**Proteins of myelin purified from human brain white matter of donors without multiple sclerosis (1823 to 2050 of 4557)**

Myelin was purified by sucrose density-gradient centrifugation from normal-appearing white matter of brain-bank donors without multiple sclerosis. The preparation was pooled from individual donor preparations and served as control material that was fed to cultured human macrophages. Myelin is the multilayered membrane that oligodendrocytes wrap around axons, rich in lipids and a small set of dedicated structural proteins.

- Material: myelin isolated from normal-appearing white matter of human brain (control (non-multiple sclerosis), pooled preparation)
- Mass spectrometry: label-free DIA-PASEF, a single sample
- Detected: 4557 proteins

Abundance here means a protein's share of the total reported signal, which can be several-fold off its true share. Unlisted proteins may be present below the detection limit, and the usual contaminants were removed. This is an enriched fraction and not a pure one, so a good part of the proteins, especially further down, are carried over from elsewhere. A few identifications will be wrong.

1823. TYRO3 (Tyrosine-protein kinase receptor TYRO3) [85 ppm, known location: cell membrane]
1824. IQGAP1 (Ras GTPase-activating-like protein IQGAP1) [85 ppm, known location: cell membrane and nucleus]
1825. CCDC47 (PAT complex subunit CCDC47) [85 ppm, known location: endoplasmic reticulum and rough endoplasmic reticulum membrane]
1826. HNRNPH1 (Heterogeneous nuclear ribonucleoprotein H) [85 ppm, known location: nucleus and nucleoplasm]
1827. APOOL (MICOS complex subunit MIC27) [85 ppm, known location: mitochondrion]
1828. TMEM151A (Transmembrane protein 151A) [85 ppm, known location: endoplasmic reticulum and cell projection]
1829. CCNY (Cyclin-Y) [85 ppm, known location: cell membrane and nucleus]
1830. SYNGR1 (Synaptogyrin-1) [85 ppm, known location: cytoplasmic vesicle and secretory vesicle]
1831. BIN3 (Bridging integrator 3) [85 ppm, known location: cytoplasm and cytoskeleton]
1832. RASGRP3 (Ras guanyl-releasing protein 3) [85 ppm]
1833. DDR1 (Epithelial discoidin domain-containing receptor 1) [85 ppm, known location: cell membrane and secreted]
1834. STK38L (Serine/threonine-protein kinase 38-like) [85 ppm, known location: cytoplasm and cytoskeleton]
1835. RGS3 (Regulator of G-protein signaling 3) [84 ppm, known location: cytoplasm and nucleus]
1836. MACF1 (Microtubule-actin cross-linking factor 1, isoforms 1/2/3/4/5) [84 ppm, known location: cytoplasm and cytoskeleton]
1837. RAB3GAP1 (Rab3 GTPase-activating protein catalytic subunit) [84 ppm, known location: cytoplasm and endoplasmic reticulum]
1838. SLC25A40 (Mitochondrial glutathione transporter SLC25A40) [84 ppm, known location: mitochondrion]
1839. RAPGEF1 (Rap guanine nucleotide exchange factor 1) [84 ppm, known location: early endosome]
1840. ACADM (Medium-chain specific acyl-CoA dehydrogenase, mitochondrial) [84 ppm, known location: mitochondrion]
1841. RNF170 (E3 ubiquitin-protein ligase RNF170) [84 ppm, known location: endoplasmic reticulum]
1842. FEZ1 (Fasciculation and elongation protein zeta-1) [84 ppm, known location: cytoplasm and cytoskeleton]
1843. CDC42BPB (Serine/threonine-protein kinase MRCK beta) [84 ppm, known location: cytoplasm and cell membrane]
1844. SDHD (Succinate dehydrogenase [ubiquinone] cytochrome b small subunit, mitochondrial) [84 ppm, known location: mitochondrion]
1845. RAB33A (Ras-related protein Rab-33A) [84 ppm, known location: cell membrane]
1846. ADCY1 (Adenylate cyclase type 1) [84 ppm, known location: membrane and cell membrane]
1847. KCNN3 (Small conductance calcium-activated potassium channel protein 3) [84 ppm, known location: cell membrane and cytoplasm]
1848. PTPRS (Receptor-type tyrosine-protein phosphatase S) [84 ppm, known location: cell membrane and cell projection]
1849. GRID1 (Glutamate receptor ionotropic, delta-1) [84 ppm, known location: postsynaptic cell membrane]
1850. CPE (Carboxypeptidase E) [84 ppm, known location: cytoplasmic vesicle and secretory vesicle]
1851. BAG6 (Large proline-rich protein BAG6) [83 ppm, known location: cytoplasm and cytosol]
1852. AASDHPPT (L-aminoadipate-semialdehyde dehydrogenase-phosphopantetheinyl transferase) [83 ppm, known location: cytoplasm and cytosol]
1853. VWA8 (von Willebrand factor A domain-containing protein 8) [83 ppm, known location: mitochondrion and peroxisome]
1854. COTL1 (Coactosin-like protein) [83 ppm, known location: cytoplasm and cytoskeleton]
1855. CAPG (Macrophage-capping protein) [83 ppm, known location: nucleus and cytoplasm]
1856. TACO1 (Translational activator of cytochrome c oxidase 1) [83 ppm, known location: mitochondrion]
1857. ROCK2 (Rho-associated protein kinase 2) [83 ppm, known location: cytoplasm and cell membrane]
1858. EHD4 (EH domain-containing protein 4) [83 ppm, known location: early endosome membrane and recycling endosome membrane]
1859. ACSF2 (Medium-chain acyl-CoA ligase ACSF2, mitochondrial) [83 ppm, known location: mitochondrion]
1860. RHOT1 (Mitochondrial Rho GTPase 1) [83 ppm, known location: mitochondrion]
1861. LPGAT1 (Acyl-CoA:lysophosphatidylglycerol acyltransferase 1) [83 ppm, known location: endoplasmic reticulum]
1862. CALCOCO1 (Calcium-binding and coiled-coil domain-containing protein 1) [83 ppm, known location: cytoplasm and nucleus]
1863. TRIO (Triple functional domain protein) [83 ppm, known location: cytoplasm and cell projection]
1864. RPS19 (Small ribosomal subunit protein eS19) [83 ppm, known location: cytoplasm and nucleus]
1865. TNR (Tenascin-R) [83 ppm, known location: secreted and extracellular space]
1866. ASAP1 (Arf-GAP with SH3 domain, ANK repeat and PH domain-containing protein 1) [83 ppm, known location: cytoplasm and membrane]
1867. TAMM41 (Phosphatidate cytidylyltransferase, mitochondrial) [83 ppm, known location: mitochondrion]
1868. FRMD5 (FERM domain-containing protein 5) [83 ppm, known location: membrane and cell junction]
1869. SV2A (Synaptic vesicle glycoprotein 2A) [83 ppm, known location: presynapse and cytoplasmic vesicle]
1870. SMPD1 (Sphingomyelin phosphodiesterase) [83 ppm, known location: lysosome and lipid droplet]
1871. HLA-C (HLA class I histocompatibility antigen, C alpha chain) [83 ppm, known location: cell membrane and endoplasmic reticulum]
1872. DBNL (Drebrin-like protein) [83 ppm, known location: cytoplasm and cytoskeleton]
1873. CHMP5 (Charged multivesicular body protein 5) [83 ppm, known location: cytoplasm and cytosol]
1874. KARS1 (Lysine--tRNA ligase) [83 ppm, known location: cytoplasm and cytosol]
1875. APOL2 (Apolipoprotein L2) [83 ppm, known location: cytoplasm]
1876. DIS3L2 (DIS3-like exonuclease 2) [83 ppm, known location: cytoplasm and p-body]
1877. PRKAA2 (5'-AMP-activated protein kinase catalytic subunit alpha-2) [82 ppm, known location: cytoplasm and nucleus]
1878. MBOAT7 (Membrane-bound acylglycerophosphatidylinositol O-acyltransferase MBOAT7) [82 ppm, known location: endoplasmic reticulum]
1879. TTC9C (Tetratricopeptide repeat protein 9C) [82 ppm]
1880. TESC (Calcineurin B homologous protein 3) [82 ppm, known location: nucleus and cytoplasm]
1881. MAST3 (Microtubule-associated serine/threonine-protein kinase 3) [82 ppm, known location: cytoplasm]
1882. GRIPAP1 (GRIP1-associated protein 1) [82 ppm, known location: early endosome membrane and recycling endosome membrane]
1883. PTPRF (Receptor-type tyrosine-protein phosphatase F) [82 ppm, known location: membrane]
1884. INPP4A (Inositol polyphosphate-4-phosphatase type I A) [82 ppm, known location: early endosome membrane and recycling endosome membrane]
1885. DNAJA4 (DnaJ homolog subfamily A member 4) [82 ppm, known location: membrane]
1886. COPS3 (COP9 signalosome complex subunit 3) [82 ppm, known location: cytoplasm and nucleus]
1887. CLN8 (Protein CLN8) [82 ppm, known location: endoplasmic reticulum]
1888. CHMP2A (Charged multivesicular body protein 2a) [82 ppm, known location: late endosome membrane and nucleus]
1889. FUCA1 (Tissue alpha-L-fucosidase) [82 ppm, known location: lysosome]
1890. FRRS1L (DOMON domain-containing protein FRRS1L) [82 ppm, known location: cell membrane and synapse]
1891. FHL1 (Four and a half LIM domains protein 1) [82 ppm, known location: cytoplasm and nucleus]
1892. GABBR1 (Gamma-aminobutyric acid type B receptor subunit 1) [82 ppm, known location: cell membrane and postsynaptic cell membrane]
1893. LRP1 (Prolow-density lipoprotein receptor-related protein 1) [81 ppm, known location: cell membrane and membrane]
1894. TAB1 (TGF-beta-activated kinase 1 and MAP3K7-binding protein 1) [81 ppm, known location: cytoplasm and cytosol]
1895. RBP7 (Retinoid-binding protein 7) [81 ppm, known location: cytoplasm]
1896. IGLON5 (IgLON family member 5) [81 ppm, known location: secreted]
1897. CNKSR2 (Connector enhancer of kinase suppressor of ras 2) [81 ppm, known location: cytoplasm and membrane]
1898. GSK3A (Glycogen synthase kinase-3 alpha) [81 ppm]
1899. AIFM1 (Apoptosis-inducing factor 1, mitochondrial) [81 ppm, known location: mitochondrion and cytoplasm]
1900. ABI1 (Abl interactor 1) [81 ppm, known location: cytoplasm and nucleus]
1901. GSTM5 (Glutathione S-transferase Mu 5) [81 ppm, known location: cytoplasm]
1902. SLC16A7 (Monocarboxylate transporter 2) [81 ppm, known location: cell membrane and basolateral cell membrane]
1903. TWF2 (Twinfilin-2) [80 ppm, known location: cytoplasm and cytoskeleton]
1904. SH3GL3 (Endophilin-A3) [80 ppm, known location: cytoplasm and early endosome membrane]
1905. CYFIP1 (Cytoplasmic FMR1-interacting protein 1) [80 ppm, known location: cytoplasm and perinuclear region]
1906. C17orf100 (Uncharacterized protein C17orf100) [80 ppm]
1907. RRAGC (Ras-related GTP-binding protein C) [80 ppm, known location: cytoplasm and nucleus]
1908. RILPL1 (RILP-like protein 1) [80 ppm, known location: cytoplasm and cytosol]
1909. ZDHHC14 (Palmitoyltransferase ZDHHC14) [80 ppm, known location: endoplasmic reticulum and Golgi]
1910. A2M (Alpha-2-macroglobulin) [80 ppm, known location: secreted]
1911. GNG2 (Guanine nucleotide-binding protein G(I)/G(S)/G(O) subunit gamma-2) [80 ppm, known location: cell membrane]
1912. KCTD4 (BTB/POZ domain-containing protein KCTD4) [80 ppm]
1913. KIFBP (KIF-binding protein) [80 ppm, known location: cytoplasm and cytoskeleton]
1914. ALDH4A1 (Delta-1-pyrroline-5-carboxylate dehydrogenase, mitochondrial) [80 ppm, known location: mitochondrion]
1915. IRGQ (Immunity-related GTPase family Q protein) [79 ppm, known location: lysosome and cytoplasmic vesicle]
1916. PPP2R1B (Serine/threonine-protein phosphatase 2A 65 kDa regulatory subunit A beta isoform) [79 ppm]
1917. NHERF1 (Na(+)/H(+) exchange regulatory cofactor NHE-RF1) [79 ppm, known location: cytoplasm and apical cell membrane]
1918. SH3GLB1 (Endophilin-B1) [79 ppm, known location: cytoplasm and Golgi]
1919. NPM1 (Nucleophosmin) [79 ppm, known location: nucleus and nucleolus]
1920. RIC8A (Chaperone Ric-8A) [79 ppm, known location: cytoplasm and cell cortex]
1921. RPL5 (Large ribosomal subunit protein uL18) [79 ppm, known location: cytoplasm and nucleus]
1922. AP1G1 (AP-1 complex subunit gamma-1) [79 ppm, known location: Golgi and cytoplasmic vesicle]
1923. CORO1B (Coronin-1B) [79 ppm, known location: cytoplasm and cytoskeleton]
1924. RAN (GTP-binding nuclear protein Ran) [79 ppm, known location: nucleus and cytoplasm]
1925. FAHD1 (Oxaloacetate tautomerase FAHD1, mitochondrial) [79 ppm, known location: mitochondrion and cytoplasm]
1926. STX8 (Syntaxin-8) [79 ppm, known location: membrane]
1927. MECR (Enoyl-[acyl-carrier-protein] reductase, mitochondrial) [79 ppm, known location: mitochondrion and cytoplasm]
1928. ACSS2 (Acetyl-coenzyme A synthetase, cytoplasmic) [79 ppm, known location: cytoplasm and cytosol]
1929. APOO (MICOS complex subunit MIC26) [78 ppm, known location: mitochondrion and secreted]
1930. PTPN23 (Tyrosine-protein phosphatase non-receptor type 23) [78 ppm, known location: nucleus and cytoplasm]
1931. TWF1 (Twinfilin-1) [78 ppm, known location: cytoplasm and cytoskeleton]
1932. CUL4B (Cullin-4B) [78 ppm, known location: cytoplasm and nucleus]
1933. PPA2 (Inorganic pyrophosphatase 2, mitochondrial) [78 ppm, known location: mitochondrion]
1934. ERO1A (ERO1-like protein alpha) [78 ppm, known location: endoplasmic reticulum and Golgi]
1935. CLCN6 (H(+)/Cl(-) exchange transporter 6) [78 ppm, known location: late endosome membrane]
1936. RPL23 (Large ribosomal subunit protein uL14) [78 ppm, known location: cytoplasm]
1937. NCS1 (Neuronal calcium sensor 1) [78 ppm, known location: Golgi and postsynaptic density]
1938. ANO8 (Anoctamin-8) [78 ppm, known location: cell membrane]
1939. POLDIP2 (Polymerase delta-interacting protein 2) [78 ppm, known location: mitochondrion and nucleus]
1940. GJC2 (Gap junction gamma-2 protein) [78 ppm, known location: cell membrane and cell junction]
1941. RNF114 (E3 ubiquitin-protein ligase RNF114) [78 ppm, known location: cytoplasm and nucleus]
1942. SNX22 (Sorting nexin-22) [78 ppm, known location: cytoplasmic vesicle membrane]
1943. JAK1 (Tyrosine-protein kinase JAK1) [78 ppm, known location: endomembrane system]
1944. GSTK1 (Glutathione S-transferase kappa 1) [78 ppm, known location: peroxisome]
1945. DYRK1A (Dual specificity tyrosine-phosphorylation-regulated kinase 1A) [78 ppm, known location: nucleus]
1946. PTGR3 (Prostaglandin reductase 3) [78 ppm, known location: peroxisome]
1947. PTPRK (Receptor-type tyrosine-protein phosphatase kappa) [78 ppm, known location: cell junction and adherens junction]
1948. HSBP1 (Heat shock factor-binding protein 1) [78 ppm, known location: nucleus]
1949. ASS1 (Argininosuccinate synthase) [78 ppm, known location: cytoplasm and cytosol]
1950. GATD1 (Glutamine amidotransferase-like class 1 domain-containing protein 1) [78 ppm, known location: secreted and early endosome]
1951. CACNA2D3 (Voltage-dependent calcium channel subunit alpha-2/delta-3) [78 ppm, known location: membrane]
1952. PACS1 (Phosphofurin acidic cluster sorting protein 1) [78 ppm, known location: Golgi]
1953. FERMT2 (Fermitin family homolog 2) [77 ppm, known location: cytoplasm and cell cortex]
1954. COQ3 (Ubiquinone biosynthesis O-methyltransferase, mitochondrial) [77 ppm, known location: mitochondrion]
1955. WDR47 (WD repeat-containing protein 47) [77 ppm, known location: cytoplasm and cytoskeleton]
1956. RAB4A (Ras-related protein Rab-4A) [77 ppm, known location: membrane and cytoplasm]
1957. NIPA1 (Magnesium transporter NIPA1) [77 ppm, known location: cell membrane and early endosome]
1958. RPLP2 (Large ribosomal subunit protein P2) [77 ppm]
1959. TMEM63A (Mechanosensitive cation channel TMEM63A) [77 ppm, known location: lysosome and early endosome membrane]
1960. LRRC1 (Leucine-rich repeat-containing protein 1) [77 ppm, known location: cytoplasm and membrane]
1961. GLRX3 (Glutaredoxin-3) [77 ppm, known location: cytoplasm and cytosol]
1962. TBRG4 (FAST kinase domain-containing protein 4) [77 ppm, known location: mitochondrion]
1963. CTPS1 (CTP synthase 1) [77 ppm, known location: cytoplasm and cytosol]
1964. MAGED2 (Melanoma-associated antigen D2) [77 ppm]
1965. GART (Trifunctional purine biosynthetic protein adenosine-3) [77 ppm]
1966. VPS41 (Vacuolar protein sorting-associated protein 41 homolog) [77 ppm, known location: endosome membrane and late endosome membrane]
1967. C1orf43 (Protein C1orf43) [77 ppm, known location: membrane and Golgi]
1968. RACK1 (Small ribosomal subunit protein RACK1) [77 ppm, known location: cell membrane and cytoplasm]
1969. RPS8 (Small ribosomal subunit protein eS8) [77 ppm, known location: cytoplasm and membrane]
1970. LMAN2 (Vesicular integral-membrane protein VIP36) [77 ppm, known location: endoplasmic reticulum and Golgi]
1971. PTPN11 (Tyrosine-protein phosphatase non-receptor type 11) [77 ppm, known location: cytoplasm and nucleus]
1972. EXOG (Nuclease EXOG, mitochondrial) [77 ppm, known location: mitochondrion]
1973. SLC5A11 (Sodium/myo-inositol cotransporter 2) [77 ppm, known location: membrane and apical cell membrane]
1974. ACOX1 (Peroxisomal acyl-coenzyme A oxidase 1) [77 ppm, known location: peroxisome]
1975. MPDZ (Multiple PDZ domain protein) [76 ppm, known location: cell membrane and apical cell membrane]
1976. COA3 (Cytochrome c oxidase assembly factor 3 homolog, mitochondrial) [76 ppm, known location: mitochondrion]
1977. TECPR2 (Tectonin beta-propeller repeat-containing protein 2) [76 ppm]
1978. IDI1 (Isopentenyl-diphosphate Delta-isomerase 1) [76 ppm, known location: peroxisome]
1979. GORASP2 (Golgi reassembly-stacking protein 2) [76 ppm, known location: Golgi and endoplasmic reticulum]
1980. ISOC1 (Isochorismatase domain-containing protein 1) [76 ppm]
1981. MOB4 (MOB-like protein phocein) [76 ppm, known location: cytoplasm and perinuclear region]
1982. DUT (Deoxyuridine 5'-triphosphate nucleotidohydrolase, mitochondrial) [76 ppm, known location: nucleus and mitochondrion]
1983. PTRHD1 (Putative peptidyl-tRNA hydrolase PTRHD1) [76 ppm]
1984. HSD11B1 (11-beta-hydroxysteroid dehydrogenase 1) [76 ppm, known location: endoplasmic reticulum]
1985. ELOVL5 (Very long chain fatty acid elongase 5) [76 ppm, known location: endoplasmic reticulum and cell projection]
1986. CUL5 (Cullin-5) [76 ppm, known location: nucleus]
1987. RPS12 (Small ribosomal subunit protein eS12) [76 ppm, known location: cytoplasm and nucleus]
1988. RUVBL2 (RuvB-like 2) [76 ppm, known location: nucleus and nucleoplasm]
1989. H2BC12/H2BC12L/H2BC5/… (Histone H2B type 1-K) [76 ppm, known location: nucleus and chromosome]
1990. PSMD7 (26S proteasome non-ATPase regulatory subunit 7) [76 ppm]
1991. AZGP1 (Zinc-alpha-2-glycoprotein) [75 ppm, known location: secreted]
1992. SLC27A1 (Long-chain fatty acid transport protein 1) [75 ppm, known location: cell membrane and endomembrane system]
1993. GLMN (Glomulin) [75 ppm]
1994. LBR (Delta(14)-sterol reductase LBR) [75 ppm, known location: nucleus and endoplasmic reticulum]
1995. LRRC8A (Volume-regulated anion channel subunit LRRC8A) [75 ppm, known location: cell membrane and lysosome]
1996. STXBP5L (Syntaxin-binding protein 5-like) [75 ppm, known location: cytoplasm and cell membrane]
1997. SCAMP4 (Secretory carrier-associated membrane protein 4) [75 ppm, known location: membrane]
1998. GDA (Guanine deaminase) [75 ppm]
1999. SHMT2 (Serine hydroxymethyltransferase, mitochondrial) [75 ppm, known location: mitochondrion and cytoplasm]
2000. HMGCS1 (Hydroxymethylglutaryl-CoA synthase, cytoplasmic) [75 ppm, known location: cytoplasm]
2001. SYT2 (Synaptotagmin-2) [75 ppm, known location: cytoplasmic vesicle and secretory vesicle]
2002. ADSS2 (Adenylosuccinate synthetase isozyme 2) [75 ppm, known location: cytoplasm and mitochondrion]
2003. GAB1 (GRB2-associated-binding protein 1) [75 ppm]
2004. MANF (Mesencephalic astrocyte-derived neurotrophic factor) [75 ppm, known location: secreted and endoplasmic reticulum]
2005. ROGDI (Protein rogdi homolog) [75 ppm, known location: nucleus and presynapse]
2006. UQCC2 (Ubiquinol-cytochrome c reductase complex assembly factor 2) [75 ppm, known location: mitochondrion]
2007. NDUFV3 (NADH dehydrogenase [ubiquinone] flavoprotein 3, mitochondrial) [75 ppm, known location: mitochondrion]
2008. FLNA (Filamin-A) [75 ppm, known location: cytoplasm and cell cortex]
2009. PMM1 (Phosphomannomutase 1) [74 ppm, known location: cytoplasm]
2010. SPECC1 (Cytospin-B) [74 ppm, known location: nucleus and membrane]
2011. LLGL2 (LLGL scribble cell polarity complex component 2) [74 ppm, known location: cytoplasm]
2012. CAMK1 (Calcium/calmodulin-dependent protein kinase type 1) [74 ppm, known location: cytoplasm and nucleus]
2013. USP8 (Ubiquitin carboxyl-terminal hydrolase 8) [74 ppm, known location: cytoplasm and nucleus]
2014. TMX2 (Thioredoxin-related transmembrane protein 2) [74 ppm, known location: endoplasmic reticulum and mitochondrion]
2015. AGTPBP1 (Cytosolic carboxypeptidase 1) [74 ppm, known location: cytoplasm and cytosol]
2016. AHNAK2 (Protein AHNAK2) [74 ppm, known location: nucleus]
2017. VBP1 (Prefoldin subunit 3) [74 ppm, known location: cytoplasm and nucleus]
2018. LMAN1 (Protein ERGIC-53) [74 ppm, known location: endoplasmic reticulum and Golgi]
2019. PRKRA (Interferon-inducible double-stranded RNA-dependent protein kinase activator A) [74 ppm, known location: cytoplasm and perinuclear region]
2020. COPG1 (Coatomer subunit gamma-1) [74 ppm, known location: cytoplasm and Golgi]
2021. MTX1 (Metaxin-1) [74 ppm, known location: membrane and mitochondrion]
2022. STS (Steryl-sulfatase) [74 ppm, known location: cytoplasmic vesicle and secretory vesicle]
2023. WNK1 (Serine/threonine-protein kinase WNK1) [74 ppm, known location: cytoplasm and nucleus]
2024. JAKMIP2 (Janus kinase and microtubule-interacting protein 2) [74 ppm, known location: Golgi]
2025. RAB3C (Ras-related protein Rab-3C) [73 ppm, known location: cell membrane]
2026. MAP2K6 (Dual specificity mitogen-activated protein kinase kinase 6) [73 ppm, known location: nucleus and cytoplasm]
2027. FLII (Protein flightless-1 homolog) [73 ppm, known location: nucleus and cytoplasm]
2028. DPP3 (Dipeptidyl peptidase 3) [73 ppm, known location: cytoplasm and cytosol]
2029. MYLK (Myosin light chain kinase, smooth muscle) [73 ppm, known location: cytoplasm and cell projection]
2030. ISCA1 (Iron-sulfur cluster assembly 1 homolog, mitochondrial) [73 ppm, known location: mitochondrion]
2031. CASKIN1 (Caskin-1) [73 ppm, known location: cytoplasm]
2032. PAM16 (Mitochondrial import inner membrane translocase subunit TIM16) [73 ppm, known location: mitochondrion]
2033. CCZ1B/CCZ1 (Vacuolar fusion protein CCZ1 homolog B) [73 ppm, known location: lysosome]
2034. LEMD2 (LEM domain-containing protein 2) [73 ppm, known location: nucleus and cytoplasm]
2035. TRAPPC11 (Trafficking protein particle complex subunit 11) [73 ppm, known location: Golgi]
2036. LAP3 (Cytosol aminopeptidase) [73 ppm, known location: cytoplasm]
2037. CPNE2 (Copine-2) [73 ppm, known location: cytoplasm and nucleus]
2038. RPS3 (Small ribosomal subunit protein uS3) [73 ppm, known location: cytoplasm and nucleus]
2039. PPID (Peptidyl-prolyl cis-trans isomerase D) [73 ppm, known location: cytoplasm and nucleus]
2040. IDS (Iduronate 2-sulfatase) [73 ppm, known location: lysosome]
2041. CDK16 (Cyclin-dependent kinase 16) [73 ppm, known location: cytoplasm and cytoplasmic vesicle]
2042. RAPGEF5 (Rap guanine nucleotide exchange factor 5) [73 ppm, known location: nucleus]
2043. PLCB1 (1-phosphatidylinositol 4,5-bisphosphate phosphodiesterase beta-1) [73 ppm, known location: nucleus and cytoplasm]
2044. HLA-A (HLA class I histocompatibility antigen, A alpha chain) [73 ppm, known location: cell membrane and endoplasmic reticulum]
2045. RPL18 (Large ribosomal subunit protein eL18) [73 ppm, known location: cytoplasm and cytosol]
2046. RPL18A (Large ribosomal subunit protein eL20) [73 ppm, known location: cytoplasm]
2047. AMER2 (APC membrane recruitment protein 2) [73 ppm, known location: cell membrane]
2048. EXOC3 (Exocyst complex component 3) [72 ppm, known location: cytoplasm and perinuclear region]
2049. PEX11B (Peroxisomal membrane protein 11B) [72 ppm, known location: peroxisome]
2050. MRPS34 (Small ribosomal subunit protein mS34) [72 ppm, known location: mitochondrion]